Ccdc22 – Coiled-coil domain-containing protein 22, Mus musculus

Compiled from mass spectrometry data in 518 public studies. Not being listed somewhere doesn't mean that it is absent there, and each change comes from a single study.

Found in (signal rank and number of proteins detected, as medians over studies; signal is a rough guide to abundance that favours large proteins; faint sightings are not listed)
* liver sinusoidal endothelial cells — rank 590 of 6500 (1 study)
* liver endothelial cells — rank 640 of 4100 (1 study)
* iKras PDAC cells — rank 740 of 5100 (1 study)
* dorsal root ganglion macrophages — rank 510 of 1900 (1 study)
* mast cells — rank 1100 of 6600 (1 study)
* immortalized macrophages — rank 790 of 3400 (2 studies, 560 to 1000)
* femur — rank 1100 of 6200 (1 study)
* activated CD4+ T cells — rank 950 of 4600 (2 studies, 890 to 1000)
* glomeruli — rank 1400 of 9700 (1 study)
* colon (Mus musculus with Citrobacter rodentium) — rank 1000 of 4700 (1 study)
* forearm bone — rank 1200 of 6400 (1 study)
* pelvis — rank 1200 of 6100 (1 study)
* microglia — rank 1300 of 6000 (9 studies, middle half 1100 to 1600)
* preosteoclasts — rank 1300 of 5600 (1 study)
* CGR8 cells — rank 1400 of 6000 (1 study)
* hepatocellular carcinoma tumor — rank 580 of 1100 (1 study)
* thalamus — rank 1700 of 8800 (1 study)
* reprogrammed hepatocytes — rank 1100 of 3800 (1 study)
* cultured microglia — rank 1600 of 7000 (1 study)
* blood progenitor cells — rank 1700 of 8300 (1 study)
* peritoneal macrophages — rank 1600 of 6800 (1 study)
* mini-oocytes — rank 1500 of 6000 (1 study)
* bone marrow-derived macrophages — rank 1400 of 5600 (10 studies, middle half 1000 to 1500)
* RAW264.7 cells — rank 1400 of 5300 (3 studies, 1200 to 1600)
* alveolar macrophages — rank 1200 of 4000 (1 study)
* N9 microglia — rank 1600 of 6300 (1 study)
* forebrain — rank 1800 of 7600 (1 study)
* skin fibroblasts — rank 1500 of 5400 (1 study)
* Th17 cells — rank 1600 of 6000 (1 study)
* ML-1 cells — rank 1700 of 7000 (1 study)
* macrophages — rank 1500 of 5500 (2 studies, 1200 to 1900)
* lung fibroblasts — rank 1700 of 7100 (1 study)
* B16-F10 cells — rank 1800 of 7400 (1 study)
* intestinal crypts — rank 1300 of 4100 (1 study)
* AML12 cells — rank 1400 of 4100 (3 studies, 630 to 1600)
* activated B cells — rank 1900 of 7800 (2 studies, 1600 to 2100)
* C2C12 cells — rank 1700 of 6100 (2 studies, 1200 to 2100)
* podocytes — rank 1600 of 5500 (2 studies, 930 to 2300)
* Hoxb8-derived macrophages — rank 1600 of 5100 (2 studies, 1400 to 1700)
* peritoneal exudate cells — rank 1500 of 4700 (1 study)
* BV-2 cells — rank 1700 of 6100 (4 studies, 1400 to 2000)
* epididymal white adipose tissue — rank 1600 of 5500 (4 studies, 1000 to 2300)
* immortalized bone marrow-derived macrophages — rank 1500 of 4400 (5 studies, 800 to 1500)
* primary neurons — rank 2100 of 9200 (1 study)
* peritoneal mast cells — rank 1500 of 4700 (1 study)
* distal colon — rank 1700 of 6000 (1 study)
* midbrain — rank 1600 of 5100 (1 study)
* AML cells — rank 1700 of 5600 (1 study)
* diaphragm — rank 1800 of 6100 (1 study)
* hippocampal neurons — rank 2000 of 7300 (2 studies, 1700 to 2200)
* Ba/F3 cells — rank 1700 of 5300 (2 studies)
* B16 cells — rank 1700 of 5600 (1 study)
* nucleus accumbens — rank 1700 of 5400 (1 study)
* small intestine — rank 1800 of 6000 (2 studies, 1400 to 2300)
* proximal colon — rank 1900 of 5900 (1 study)
* gonadal adipose tissue — rank 1900 of 6400 (1 study)
* neural stem cells — rank 2000 of 6500 (2 studies, 1900 to 2000)
* subcutaneous white adipose tissue — rank 1900 of 6100 (3 studies, 1900 to 2600)
* mIMCD-3 cells — rank 1700 of 5100 (2 studies, 1400 to 2100)
* calvaria — rank 1700 of 4600 (1 study)
* CLU177 cells — rank 1600 of 4100 (1 study)
* spleen — rank 2000 of 6300 (12 studies, middle half 1500 to 2500)
* embryo head — rank 2100 of 7400 (1 study)
* NCU10K cells — rank 1500 of 3600 (1 study)
* pancreatic islets — rank 1900 of 5900 (5 studies, 1600 to 2300)
* primary hepatocytes — rank 1800 of 4900 (2 studies, 1600 to 1900)
* cortical neurons (Mus musculus with West Nile virus) — rank 1700 of 4800 (1 study)
* BMA3.1A7 cells — rank 1900 of 5500 (1 study)
* nucleus pulposus — rank 1600 of 4300 (1 study)
* splenic red pulp macrophages — rank 2000 of 6400 (1 study)
* pericytes — rank 1800 of 5000 (1 study)
* Th2 cells — rank 2200 of 7200 (2 studies, 1900 to 2400)
* jejunum — rank 1900 of 5400 (3 studies, 1900 to 3400)
* large intestine — rank 2200 of 7300 (1 study)
* aortic root — rank 1300 of 2400 (1 study)
* lymph node T cells — rank 2200 of 7000 (1 study)
* bEnd.3 cells — rank 1900 of 5300 (2 studies, 1700 to 2200)
* B cells — rank 2100 of 6000 (3 studies, 1400 to 2300)
* embryonic fibroblasts — rank 2100 of 6400 (21 studies, middle half 1600 to 2600)
* cerebral cortex — rank 2200 of 6600 (9 studies, middle half 2100 to 2500)
* cortical astrocytes — rank 2200 of 6500 (1 study)
* spleen T cells — rank 1600 of 3300 (1 study)
* primary myoblasts — rank 2100 of 6000 (1 study)
* MutuDC cells — rank 2200 of 6400 (1 study)
* liver-recruited macrophages — rank 1900 of 4600 (1 study)
* ileum — rank 2100 of 6100 (1 study)
* naive CD4+ T cells — rank 1700 of 3800 (3 studies, 920 to 2000)
* colon epithelial cells — rank 2300 of 6800 (3 studies, 2100 to 2300)
* calvarial osteoblasts — rank 1900 of 4800 (1 study)
* somites — rank 2400 of 7500 (1 study)
* lung — rank 2200 of 6300 (14 studies, middle half 1700 to 2400)
* spleen B cells — rank 2100 of 5900 (2 studies, 2000 to 2200)
* gonadal white adipocytes — rank 2400 of 7600 (1 study)
* bone marrow inflammatory monocytes — rank 2300 of 6700 (1 study)
* 3T3-L1 adipocytes — rank 1500 of 3000 (1 study)
* granulosa cells — rank 1600 of 3200 (1 study)
* heart left ventricle — rank 2000 of 5000 (3 studies, 1600 to 2300)
* CD8+ T cells — rank 2300 of 6800 (10 studies, middle half 2000 to 2700)
* leukemia stem cells — rank 2200 of 6100 (2 studies, 910 to 3500)
* IMG microglial cells — rank 2500 of 7700 (2 studies, 2300 to 2800)
* hepatoma cells — rank 2700 of 8600 (1 study)
* bone marrow — rank 2500 of 7600 (2 studies, 2000 to 3000)
* fibroblasts — rank 2300 of 6400 (2 studies, 1700 to 2900)
* glomerular endothelial cells — rank 1800 of 4000 (1 study)
* LM3 cells — rank 2200 of 5800 (1 study)
* head — rank 2200 of 5800 (1 study)
* bone marrow-derived dendritic cells (Mus musculus with Murine coronavirus) — rank 1500 of 2600 (1 study)
* bone marrow-derived dendritic cells — rank 1600 of 2900 (2 studies, 1500 to 1700)
* Hoxb8-FL cells — rank 1500 of 2600 (1 study)
* hypothalamus — rank 2300 of 6200 (6 studies, 1700 to 3200)
* anterior presomitic mesoderm — rank 2600 of 7500 (1 study)
* lung tumor — rank 2200 of 5500 (1 study)
* hepatocytes — rank 2400 of 6600 (3 studies, 2200 to 4000)
* kidney — rank 2200 of 5200 (21 studies, middle half 1800 to 2600)
* cortical GFP-negative cells — rank 1900 of 3900 (2 studies)
* small cell lung cancer cells — rank 2300 of 5700 (1 study)
* thymus — rank 2700 of 7800 (3 studies, 2100 to 2700)
* cecal submucosal edema — rank 1400 of 2100 (1 study)
* posterior presomitic mesoderm — rank 2600 of 7400 (1 study)
* cortical neurons — rank 2300 of 5500 (7 studies, 1200 to 3400)
* left atrium — rank 2300 of 5500 (1 study)
* alveolar type 2 cells — rank 1900 of 3700 (1 study)
* spermatocytes — rank 2600 of 7000 (1 study)
* subcutaneous adipose tissue — rank 2400 of 6200 (2 studies, 1600 to 3200)
* astrocytes — rank 2500 of 6800 (2 studies, 1600 to 3500)
* visceral adipose tissue — rank 2400 of 6300 (2 studies, 1700 to 3200)
* reticulocytes — rank 1500 of 2500 (1 study)
* dentate gyrus — rank 2100 of 4700 (1 study)
* neuroblastoma tumor — rank 2800 of 8200 (2 studies, 2000 to 3700)
* aorta — rank 2100 of 4600 (2 studies, 1400 to 2800)
* MIN6 cells — rank 2400 of 5600 (2 studies, 1000 to 3700)
* brain — rank 2400 of 5800 (32 studies, middle half 1900 to 2700)
* kidney glomerulus — rank 3000 of 8800 (1 study)
* liver — rank 2300 of 5300 (65 studies, middle half 1900 to 2500)
* neocortex — rank 2300 of 5100 (1 study)
* cultured hippocampal neurons — rank 2100 of 4400 (1 study)
* spinal cord stem cell cultures — rank 2200 of 4900 (1 study)
* muscle satellite cells — rank 1700 of 2700 (1 study)
* ovary — rank 2700 of 6900 (2 studies, 2100 to 3200)
* colon — rank 2400 of 5700 (6 studies, 1800 to 5200)
* bone marrow monocytes — rank 2100 of 4100 (1 study)
* induced regulatory T cells — rank 2000 of 3800 (1 study)
* RAW264.7 cells (Mus musculus with Streptococcus suis) — rank 1700 of 2800 (1 study)
* E0771 cells — rank 2500 of 6000 (1 study)
* neural retina — rank 2600 of 6200 (2 studies)
* NSC-34 cells — rank 2600 of 6300 (1 study)
* tendon — rank 2000 of 3600 (1 study)
* stomach — rank 2900 of 7700 (3 studies, 2200 to 4000)
* hippocampus — rank 2300 of 5000 (26 studies, middle half 1900 to 2700)
* Neuro-2a cells — rank 2800 of 7200 (2 studies, 2600 to 3100)
* glomerulus — rank 2600 of 6100 (3 studies, 2100 to 2700)
* paw skin — rank 2800 of 6900 (2 studies, 2600 to 2900)
* corpus callosum — rank 2400 of 5100 (2 studies, 2300 to 2500)
* GT1-7 cells — rank 2100 of 3700 (1 study)
* sublingual gland — rank 2100 of 3900 (1 study)
* spermatogonia — rank 2600 of 5900 (2 studies, 2500 to 2800)
* bone marrow neutrophils — rank 2200 of 4000 (3 studies, 1900 to 2200)
* CD4+ T cells — rank 2900 of 7100 (7 studies, 1400 to 4000)
* cancer-associated fibroblasts — rank 2600 of 5500 (1 study)
* olfactory bulb — rank 2100 of 3600 (3 studies, 1600 to 2800)
* dorsal root ganglion — rank 3100 of 7900 (3 studies, 2200 to 3600)
* cytotoxic T cells — rank 2800 of 6600 (5 studies, 2400 to 3000)
* gastric epithelial cells — rank 2300 of 4400 (1 study)
* colon epithelium (Mus musculus with Citrobacter rodentium) — rank 2800 of 6300 (1 study)
* intestine — rank 3100 of 7800 (2 studies, 2700 to 3500)
* embryonic stem cells — rank 2700 of 5700 (16 studies, middle half 2500 to 3400)
* embryonic cerebral cortex — rank 2800 of 6200 (2 studies, 2600 to 3000)
* submandibular gland — rank 2200 of 3900 (1 study)
* prefrontal cortex — rank 2700 of 5600 (4 studies, 2300 to 3100)
* brain endothelial cells — rank 2600 of 5500 (3 studies, 2200 to 2700)
* full-grown oocytes — rank 2300 of 4200 (1 study)
* sciatic nerve — rank 2900 of 6400 (5 studies, 1600 to 3000)
* pancreas — rank 3100 of 7400 (2 studies, 2900 to 3300)
* lung neutrophils — rank 2300 of 4000 (2 studies, 2000 to 2500)
* osteoclasts — rank 2100 of 3400 (1 study)
* forebrain excitatory neurons — rank 2500 of 4700 (1 study)
* lymph node fibroblastic reticular cells — rank 1900 of 2800 (1 study)
* NIH-3T3 cells — rank 2700 of 5700 (5 studies, 1400 to 3100)
* hematopoietic progenitor cells — rank 2900 of 6600 (1 study)
* cerebellum — rank 2900 of 6300 (6 studies, 2000 to 3300)
* heart — rank 2500 of 4600 (19 studies, middle half 1900 to 2900)
* thoracic aorta — rank 3200 of 7900 (1 study)
* blastocyst — rank 2400 of 4400 (3 studies, 1700 to 3600)
* brown adipose tissue — rank 2800 of 6000 (5 studies, 1100 to 3900)
* MEF cells — rank 2600 of 5100 (1 study)
* tenocytes — rank 2900 of 6200 (1 study)
* cortico-hippocampal neurons — rank 2300 of 3800 (1 study)
* frontal cortex — rank 2700 of 5400 (2 studies)
* testis — rank 3200 of 7200 (5 studies, 2900 to 4700)
* muscle — rank 2200 of 3500 (1 study)
* cecum — rank 2400 of 4200 (1 study)
* pancreatic epithelial cells — rank 2800 of 5400 (1 study)
* mesangial cells — rank 2200 of 3500 (1 study)
* adipose tissue — rank 3000 of 6500 (1 study)
* natural killer cells — rank 2500 of 4600 (2 studies, 1900 to 3200)
* Hoxb8 progenitor cells — rank 2600 of 4800 (1 study)
* pre-B cells — rank 2100 of 3100 (1 study)
* γδT17 cells — rank 3000 of 6100 (1 study)
* muscle stem cells — rank 2900 of 5900 (2 studies, 2600 to 3300)
* striatum — rank 2900 of 5700 (7 studies, 1700 to 3400)
* muscle-tendon junction — rank 2300 of 3400 (1 study)
* J774A.1 cells — rank 3000 of 5900 (1 study)
* skeletal muscle — rank 2400 of 3700 (6 studies, 1600 to 4800)
* right atrium — rank 2900 of 5500 (2 studies, 2200 to 3600)
* embryo — rank 2900 of 5400 (2 studies, 2200 to 3500)
* spinal cord neural stem cells — rank 2900 of 5400 (1 study)
* lens — rank 2200 of 3200 (1 study)
* Hepa 1-6 cells — rank 3500 of 7800 (1 study)
* C2C12 myotubes — rank 2500 of 3800 (3 studies, 1900 to 2500)
* gastruloids — rank 3000 of 5500 (1 study)
* lung adenocarcinoma cells — rank 3000 of 5500 (1 study)
* kidney tubules — rank 3100 of 6100 (2 studies, 3000 to 3300)
* Hoxb8-derived neutrophils — rank 2500 of 3900 (1 study)
* back skin — rank 2400 of 3600 (1 study)
* kidney medullary cells — rank 2600 of 4200 (1 study)
* spinal cord macrophages — rank 3700 of 8400 (1 study)
* intestinal epithelial cells — rank 3500 of 7300 (1 study)
* intestinal organoids — rank 3000 of 5300 (2 studies, 2600 to 3400)
* cardiomyocytes — rank 3100 of 5800 (2 studies, 2400 to 3800)
* naive CD8+ T cells — rank 2800 of 4700 (2 studies, 2700 to 2900)
* left ventricle — rank 2900 of 4900 (4 studies, 2100 to 3500)
* pancreatic cancer cells — rank 3500 of 7100 (1 study)
* bone marrow pro/pre-B cells — rank 2700 of 4200 (1 study)
* right ventricle — rank 3000 of 4900 (3 studies, 2300 to 3100)
* quadriceps muscle — rank 3000 of 4700 (2 studies, 2400 to 3600)
* retinal progenitor cells — rank 3000 of 4700 (1 study)
* retina — rank 2900 of 4500 (7 studies, 2000 to 3400)
* cortex — rank 2800 of 4200 (1 study)
* marginal zone B cells — rank 3200 of 4900 (1 study)
* splenic marginal zone B cells — rank 3200 of 4900 (1 study)
* soleus muscle — rank 3300 of 5100 (2 studies, 3100 to 3500)
* pluripotent stem cells — rank 3900 of 7000 (1 study)
* LLC cells — rank 3500 of 5500 (1 study)
* T cells — rank 3900 of 6800 (2 studies, 3800 to 4000)
* pancreatic cancer organoids — rank 3400 of 5100 (1 study)
* cardiac outflow tract — rank 4000 of 6200 (1 study)
* blood myeloid cells — rank 4000 of 6000 (1 study)
* round spermatids — rank 4500 of 7000 (1 study)

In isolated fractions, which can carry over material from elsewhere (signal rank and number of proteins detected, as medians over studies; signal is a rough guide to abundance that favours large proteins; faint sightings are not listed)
* bone marrow-derived macrophages, phagosomes — rank 430 of 2100 (1 study)
* B16-F10 cells, protein aggregates — rank 390 of 1400 (1 study)
* MH-S cells, extracellular vesicles — rank 800 of 4300 (1 study)
* J774 macrophages, light membranes — rank 840 of 3100 (1 study)
* C2C12 cells, cytoplasm — rank 1300 of 6900 (1 study)
* bone marrow, cytoplasm — rank 1800 of 7300 (1 study)
* liver, cytoplasm — rank 1800 of 6600 (1 study)
* bone marrow, membranes — rank 2100 of 8500 (1 study)
* cerebral cortex, synaptoneurosomes — rank 2200 of 8600 (1 study)
* hippocampus, cytosol — rank 2300 of 7800 (1 study)
* brain microvessels, microvascular fragments — rank 2700 of 9100 (1 study)

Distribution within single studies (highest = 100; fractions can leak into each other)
* kidney 100, subcutaneous white adipose tissue 80, gonadal adipose tissue 80, spleen 77, down to skeletal muscle 45
* fractions of neural stem cells: cytosol 100, whole 82, nucleus 30

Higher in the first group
* Lactobacillus reuteri lysate vs untreated, day 8 of differentiation — 3T3-L1 adipocytes differentiated in culture — 1.8× (n=4)
* mTOR inhibitor (5 days) vs normal E4.5 — single pre-implantation mouse embryos — 1.7× (n=4)
* 2i + LIF medium vs serum + LIF medium — 46C mouse embryonic stem cells — 1.6× (n=2)
* 96 h vs 0 h — mouse embryonic stem cell-derived gastruloids — 1.7× (n=3)
* 120 h vs 0 h — mouse embryonic stem cell-derived gastruloids — 1.6× (n=3)
* medium from Atg7 knockout adipocytes vs medium from wild type adipocytes, both on high-fat diet — medium conditioned for 24 h by gonadal white adipose tissue adipocytes from high-fat-diet-fed mice — 1.7× (n=4)
* Barth syndrome model vs wild type, both given solvent — heart tissue of mice — 4× (n=3)
* postnatal day 30 vs postnatal day 1, wild type — whole lenses of postnatal day 30 C57BL/6J mice vs whole lenses of postnatal day 1 C57BL/6J mice — 1.6× (n=3)
* 4F mini-oocytes (day 21) vs in vivo fully grown oocytes — oocyte-like cells (mini-oocytes) induced in culture from mouse embryonic stem cells vs fully grown oocytes collected from ovaries of mice — 2.7× (n=3)
* 8F mini-oocytes (day 21) vs in vivo fully grown oocytes — oocyte-like cells (mini-oocytes) induced in culture from mouse embryonic stem cells vs fully grown oocytes collected from ovaries of mice — 2.3× (n=3)
* valinomycin vs vehicle — mouse NIH-3T3 fibroblasts — quantified only in Valinomycin (n=3)
* 24 h 2D culture of primary hepatocytes vs whole liver — primary hepatocytes isolated from liver of adult male C57BL/6NTac mice and 2D-cultured vs liver of adult male C57BL/6NTac mice — 2.9× (n=8)
* round spermatids vs late diplotene spermatocytes — sorted male germ cells from mouse testis — 1.7× (n=3)

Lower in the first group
* rapamycin vs no rapamycin, both with anti-IgM + anti-CD40 + IL-4 — primary B cells from mouse lymph nodes, activated in culture — 1.7× (n=3)
* anti-CD40 + IL-4 (40 h) vs naive — B cells purified from lymph nodes of adult C57BL/6 mice — 1.7× (n=3)
* wild-type C. rodentium-attached cells (6 dpi) vs uninfected — EpCAM+ colonic epithelial cells sorted from distal colon of C57BL/6 mice — 1.8× (n=3)
* CRM12 C. rodentium-attached cells (6 dpi) vs uninfected — EpCAM+ colonic epithelial cells sorted from distal colon of C57BL/6 mice — 1.8× (n=3)
* 48 h of epiblast-like cell induction vs untreated — mouse embryonic stem cells (E14TG2a) differentiated towards epiblast-like cells — 1.9× (n=4)
* 72 h of epiblast-like cell induction vs untreated — mouse embryonic stem cells (E14TG2a) differentiated towards epiblast-like cells — 1.6× (n=4)
* epiblast-like stem cells (72 h) vs 2iL ground state — mouse E14Tg2a embryonic stem cells — 2.1× (n=3)
* PD0325901 only (CHIR99021 withdrawn) for 1 day vs 2iL — mouse E14Tg2a embryonic stem cells — 1.5× (n=3)
* PD0325901 only (CHIR99021 withdrawn) for 3 days vs 2iL — mouse E14Tg2a embryonic stem cells — 1.6× (n=3)
* dTAG-V1 (24 h) vs DMSO — ZFP143-FKBP knock-in E14 mouse embryonic stem cells — 1.8× (n=4)
* wild-type Citrobacter rodentium infection vs uninfected — intestinal epithelial cells isolated from the colon of mice — 1.4× (n=2)
* postnatal day 5 vs day 2 — oocytes isolated from mouse ovaries — 1.6× (n=6)
* postnatal day 15 vs day 10 — oocytes isolated from mouse ovaries — 2.3× (n=6)

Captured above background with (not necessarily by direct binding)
* ATG7(1) pull-down vs empty vector pull-down — anti-FLAG pull-downs from Atg7 knockout mouse embryonic fibroblasts — 2.4× (n=3)
* Homer1 intrabody-TurboID vs control TurboID — biotinylated proteins captured from hippocampal CA1 pyramidal neurons of mice — 7.8× (n=4)
* Advillin-Cre TurboID vs Cre-negative control, both given biotin water — streptavidin pull-downs from plantar paw skin of adult mice fed biotin water — quantified only in TurboID peripheral terminals (n=9)
* PSD-targeted TurboID vs no TurboID — streptavidin pull-downs from somatosensory cortex of Tlx3-Cre mice (layer 5 IT neurons) — quantified only in Tlx3 PSD (n=2)
* PSD-targeted TurboID vs no TurboID — streptavidin pull-downs from somatosensory cortex of Sim1-Cre mice (layer 5 PT neurons) — quantified only in Sim1 PSD (n=2)

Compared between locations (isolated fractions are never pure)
* MoVes vs large EVs — extracellular vesicles from mouse 4T1 breast cancer cells — 5.9× lower (n=3)
* GFP-positive interneurons vs GFP-negative cells, both sham — Mus musculus — 2× lower (n=6)
* lung vs liver, ZT7 — Mus musculus nuclear extract — 1.8× lower (n=3)
* mesangial cells vs endothelial cells — Mus musculus — 1.7× lower (n=5)
* nucleus vs whole cell input — mouse neural stem cells — 2.7× lower (n=4)
* nucleus vs cytosol — mouse neural stem cells — 3.3× lower (n=4)
* podocytes vs endothelial cells — Mus musculus — 1.7× lower (n=5)

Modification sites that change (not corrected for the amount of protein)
* S237 phosphorylation (Q9JIG7): pilocarpine-induced status epilepticus vs mock treatment, both 4 h after, diazepam given to both — hippocampus of adult male C57BL/6N mice — 1.4× higher (n=4)
* S237 phosphorylation (Q9JIG7): 32 °C vs 37 °C, both in 350 mOsm/l medium — quiescent primary lung fibroblasts from mice, grown to confluence in culture — 1.4× higher (n=2)